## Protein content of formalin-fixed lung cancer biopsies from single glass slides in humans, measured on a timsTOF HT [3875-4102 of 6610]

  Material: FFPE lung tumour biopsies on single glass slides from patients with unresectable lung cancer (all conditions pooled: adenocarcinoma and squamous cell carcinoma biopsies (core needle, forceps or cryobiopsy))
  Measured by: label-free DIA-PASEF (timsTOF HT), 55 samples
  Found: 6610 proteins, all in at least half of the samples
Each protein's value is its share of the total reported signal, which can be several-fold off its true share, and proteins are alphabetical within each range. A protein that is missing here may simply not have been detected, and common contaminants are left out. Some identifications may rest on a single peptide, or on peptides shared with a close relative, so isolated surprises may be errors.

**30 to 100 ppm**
gene,accession
ABHD14B,Q96IU4
ACBD5,Q5T8D3
ACP5,P13686
ACYP1,P07311
ADA2,Q9NZK5
ADAM17,P78536
AIMP2,Q13155
AKAP1,Q92667
AKAP9,Q99996
AKT2,P31751
ALPL,P05186
ANG,P03950
ANKRD44,Q8N8A2
ARMC9,Q7Z3E5
ASCC1,Q8N9N2
ATG16L1,Q676U5
ATG5,Q9H1Y0
ATG7,O95352
ATPAF2,Q8N5M1
B4GAT1,O43505
BAIAP2L1,Q9UHR4
BID,P55957
BRIX1,Q8TDN6
BTF3,P20290
C1GALT1,Q9NS00
CAMK2G,Q13555
CASP4,P49662
CC2D1B,Q5T0F9
CCDC12,Q8WUD4
CCDC127,Q96BQ5
CCDC9,Q9Y3X0
CD99L2,Q8TCZ2
CDC23,Q9UJX2
CDC40,O60508
CEBPD,P49716
CHD2,O14647
CHI3L1,P36222
CLDN3,O15551
CLEC11A,Q9Y240
CLIP2,Q9UDT6
CMTR1,Q8N1G2
CNOT10,Q9H9A5
CNOT9,Q92600
COG4,Q9H9E3
COL4A1,P02462
COPS5,Q92905
COPS7A,Q9UBW8
CORO2A,Q92828
CPNE2,Q96FN4
CRAT,P43155
CRYZL1,O95825
CYP1B1,Q16678
DAAM1,Q9Y4D1
DCAF1,Q9Y4B6
DCLK1,O15075
DCP1A,Q9NPI6
DCTD,P32321
DDX10,Q13206
DERL2,Q9GZP9
DHODH,Q02127
DHRS3,O75911
DIMT1,Q9UNQ2
DMAC2L,Q99766
DMAP1,Q9NPF5
DNAH6,Q9C0G6
DNAJB12,Q9NXW2
DNAJC17,Q9NVM6
DNTTIP1,Q9H147
DPY19L1,Q2PZI1
DUSP12,Q9UNI6
ECE1,P42892
EDEM3,Q9BZQ6
EHBP1L1,Q8N3D4
EIF4ENIF1,Q9NRA8
EIPR1,Q53HC9
ELMO3,Q96BJ8
EMC7,Q9NPA0
EXOC1,Q9NV70
EXOSC10,Q01780
FBLIM1,Q8WUP2
FGD4,Q96M96
FIBP,O43427
FMNL2,Q96PY5
GAN,Q9H2C0
GATM,P50440
GDPD3,Q7L5L3
GGACT,Q9BVM4
GIGYF2,Q6Y7W6
GIMAP8,Q8ND71
GMPPA,Q96IJ6
GOLGA5,Q8TBA6
GON7,Q9BXV9
GPKOW,Q92917
HEXIM1,O94992
HSD17B8,Q92506
IGFBP7,Q16270
IGLV3-19,P01714
IKBKG,Q9Y6K9
INHBC,P55103
IPO4,Q8TEX9
IQGAP3,Q86VI3
ITPRID2,P28290
KDM1A,O60341
KIF1B,O60333
KLHL22,Q53GT1
LIG1,P18858
LPCAT4,Q643R3
LRCH1,Q9Y2L9
LRPAP1,P30533
LTV1,Q96GA3
M6PR,P20645
MAGED1,Q9Y5V3
MANBA,O00462
MAP2K6,P52564
MAPK9,P45984
MARK3,P27448
MBLAC2,Q68D91
METTL14,Q9HCE5
METTL16,Q86W50
MFSD1,Q9H3U5
MPHOSPH10,O00566
MRPL38,Q96DV4
MRPL54,Q6P161
MRPL58,Q14197
MTIF2,P46199
MUC1,P15941
NAA16,Q6N069
NDRG3,Q9UGV2
NFKBIB,Q15653
NME7,Q9Y5B8
NOC3L,Q8WTT2
NOP10,Q9NPE3
NPEPL1,Q8NDH3
NRP2,O60462
ODAD3,A5D8V7
OSBPL11,Q9BXB4
OSBPL8,Q9BZF1
PALMD,Q9NP74
PALS2,Q9NZW5
PARP4,Q9UKK3
PCDH1,Q08174
PDE4DIP,Q5VU43
PDE5A,O76074
PDXP,Q96GD0
PHLDB1,Q86UU1
PIGBOS1,A0A0B4J2F0
PIGG,Q5H8A4
PLD1,Q13393
PLEKHA2,Q9HB19
PLEKHF2,Q9H8W4
PLXDC2,Q6UX71
PNPLA6,Q8IY17
POLDIP2,Q9Y2S7
POLR2H,P52434
POM121C,A8CG34
PPP1R21,Q6ZMI0
PRG4,Q92954
PRKG1,Q13976
PRKRA,O75569
PRRC2A,P48634
PTGES2,Q9H7Z7
PTPRE,P23469
PTPRF,P10586
PUS7,Q96PZ0
RAB12,Q6IQ22
RABEP1,Q15276
RENBP,P51606
RNASEH2C,Q8TDP1
RNASEL,Q05823
RNF14,Q9UBS8
RNF40,O75150
RPL7L1,Q6DKI1
RPTOR,Q8N122
RSL24D1,Q9UHA3
RTN3,O95197
RUFY3,Q7L099
SARM1,Q6SZW1
SCAMP4,Q969E2
SCARF2,Q96GP6
SCIN,Q9Y6U3
SCO1,O75880
SDAD1,Q9NVU7
SEMA4A,Q9H3S1
SERPINA12,Q8IW75
SERPIND1,P05546
SETD7,Q8WTS6
SLC44A2,Q8IWA5
SMPD4,Q9NXE4
SNX8,Q9Y5X2
SORBS2,O94875
SORL1,Q92673
SP100,P23497
STARD5,Q9NSY2
STK38,Q15208
SUGP1,Q8IWZ8
SYF2,O95926
SYNE1,Q8NF91
SZRD1,Q7Z422
TBC1D5,Q92609
THG1L,Q9NWX6
TIMMDC1,Q9NPL8
TLN2,Q9Y4G6
TMEM11,P17152
TMEM167A,Q8TBQ9
TMOD1,P28289
TPMT,P51580
TRAPPC11,Q7Z392
TRAPPC5,Q8IUR0
TRIM16,O95361
TRIP4,Q15650
TRPM4,Q8TD43
TSC22D2,O75157
TTN,Q8WZ42
UBL3,O95164
UBL5,Q9BZL1
UQCRH,P07919
URB1,O60287
UTP4,Q969X6
VCAM1,P19320
VPS37A,Q8NEZ2
VPS51,Q9UID3
WIPF2,Q8TF74
WIPI1,Q5MNZ9
WNK1,Q9H4A3
XIAP,P98170
ZCCHC8,Q6NZY4
ZFYVE21,Q9BQ24
ZPR1,O75312